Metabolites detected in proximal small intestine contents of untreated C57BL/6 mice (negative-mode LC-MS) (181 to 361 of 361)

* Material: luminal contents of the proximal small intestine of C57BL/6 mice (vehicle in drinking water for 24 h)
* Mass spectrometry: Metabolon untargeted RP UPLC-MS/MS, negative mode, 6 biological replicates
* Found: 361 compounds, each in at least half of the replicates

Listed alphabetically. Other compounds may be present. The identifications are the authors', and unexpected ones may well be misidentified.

* Lactobacillic acid | seen in 4 of 6
* Leu-Val-Val
* Linoleic acid
* LPA 16:0
* LPA 18:0
* LPA 18:2 (tentative)
* LPC 20:2 (tentative)
* LPC 20:3 (tentative)
* LPC 20:4 (tentative)
* LPC 20:5 (tentative) | seen in 4 of 6
* LPC 22:6 (tentative)
* LPC P-16:0 (tentative) | seen in 5 of 6
* LPE 14:0
* LPE 17:0 (tentative)
* LPE 18:0 (tentative)
* LPE 18:1
* LPE 18:2 (tentative)
* LPE 18:3 (tentative)
* LPE 20:1 (tentative)
* LPE 20:3 (tentative)
* LPE 20:4 (tentative)
* LPE 20:5 (tentative)
* LPE 22:6 (tentative)
* LPE P-18:1 (tentative)
* LPG 16:0 (tentative)
* LPG 18:0
* LPG 18:1 (tentative)
* LPG 18:2 (tentative)
* LPG 18:3 (tentative)
* LPI 14:0 (tentative)
* LPI 16:0
* LPI 18:0
* LPI 18:0 (tentative)
* LPI 18:1
* LPI 18:2 (tentative)
* LPI 18:3 (tentative)
* LPI 20:1 (tentative)
* LPI 20:4 (tentative)
* LPS 16:0 (tentative)
* LPS 18:0 (tentative)
* LPS 18:1
* LPS 18:2 (tentative)
* Malic acid
* Mead acid
* MG 14:0
* MG 15:0
* MG 16:0
* MG 16:0;O (tentative) | seen in 4 of 6
* MG 16:1 (tentative)
* MG 17:0
* MG 17:1 (tentative)
* MG 18:1
* MG 18:2
* MG 18:3
* MG 20:2
* MG 20:2 (tentative)
* MG 20:3
* MG 20:3 (tentative)
* MG 20:4
* MG 20:5 (tentative)
* MG 22:6
* MG 22:6 (tentative)
* MGMG 18:2 (tentative)
* Myristic acid
* N-Acetyl-beta-glucosaminylamine
* N-Acetylaspartylglutamic acid | seen in 4 of 6
* N-Acetylisoleucine
* N-Acetylkynurenine
* N-Acetylleucine
* N-Acetylmethionine
* N-Acetylphenylalanine
* N-Acetylpyrraline
* N-Acetyltaurine
* N-Acetylthreonine
* N-Acetyltryptophan
* N-Acetyltyrosine
* N-Acetylvaline
* N-Arachidonoyltaurine
* N-Butyrylleucine | seen in 3 of 6
* N-delta-Acetylornithine
* N-Formylkynurenine
* N-Formylmethionine
* N-Formylphenylalanine
* N-Lactoyl isoleucine
* N-Lactoyl leucine
* N-Lactoyl tyrosine
* N-Lactoylhistidine
* N-Lactoylphenylalanine
* N-Lactoylvaline
* N-Linolenoyltaurine (tentative)
* N-Linoleoylglycine
* N-Linoleoylserine (tentative)
* N-Linoleoyltaurine (tentative)
* N-Myristoyltaurine (tentative)
* N-Oleoylalanine
* N-Oleoylserine
* N-Oleoyltaurine
* N-Palmitoleoyltaurine (tentative)
* N-Palmitoylglycine
* N-Palmitoyltaurine
* N-Stearoyltaurine
* N-Succinyl-phenylalanine
* N-Succinylisoleucine | seen in 3 of 6
* N-Succinylleucine | seen in 4 of 6
* N2,N6-Diacetyllysine
* N2-Acetyllysine
* N6-Acetyllysine
* N6-Carbamoylthreonyladenosine
* N6-Succinyladenosine
* Naringenin
* Naringenin 7-glucuronide
* Naringenin 7-O-glucoside
* Nonadecanoic acid
* Octadecanedioic acid
* Octadecenedioic acid
* Oleic acid or Vaccenic acid
* Oleoyl ethanolamide
* Oxalic acid
* p-Cresol glucuronide (tentative) | seen in 5 of 6
* p-Cresol sulfate | seen in 5 of 6
* Palmitic acid
* Palmitoleic acid
* Pentadecanoic acid
* Phenol glucuronide
* Phenol sulfate
* Phenylacetylglycine
* Phenylacetyltaurine | seen in 5 of 6
* Pinitol
* Pseudouridine
* Pyroglutamic acid
* Pyroglutamylalanine (tentative)
* Pyroglutamylvaline
* S-Adenosylhomocysteine
* S-Sulfocysteine
* Sebacic acid
* Soyasaponin I
* Soyasaponin II | seen in 4 of 6
* Soyasaponin III | seen in 4 of 6
* SQMG 18:3 (tentative) | seen in 4 of 6
* Stearic acid
* Stearidonic acid
* Sulfate (tentative)
* Syringic acid | seen in 4 of 6
* Tartronic acid
* Taurochenodeoxycholic acid
* Taurochenodeoxycholic acid sulfate
* Taurocholenate sulfate (tentative) | seen in 4 of 6
* Taurocholic acid
* Taurodeoxycholic acid
* Taurodeoxycholic acid 3-sulfate
* Taurohyocholic acid (tentative)
* Taurohyodeoxycholic acid
* Taurolithocholic acid
* Taurolithocholic acid 3-sulfate | seen in 5 of 6
* Tauroursodeoxycholic acid
* Tauroursodeoxycholic acid sulfate
* Tetradecanedioic acid
* Thymidine
* Thymine
* TMP
* Tyrosine O-sulfate
* Tyrosol
* Tyrosylglycine
* Undecanedioic acid
* Undecanoic acid
* Uridine
* Uridylyl-(3'-5')-adenosine
* Uridylyl-(3'-5')-guanosine | seen in 3 of 6
* Uridylyl-(3'-5')-uridine
* Uridylylcytidine (tentative)
* Ursocholic acid
* Ursodeoxycholic acid
* Val-Val-Ala
* Valerylglycine
* Valylglycine
* Vanillactic acid | seen in 4 of 6
* Vanillic alcohol sulfate | seen in 4 of 6
* Vanillin
* Vanillin sulfate
* Vanilloylglycine
* Xanthosine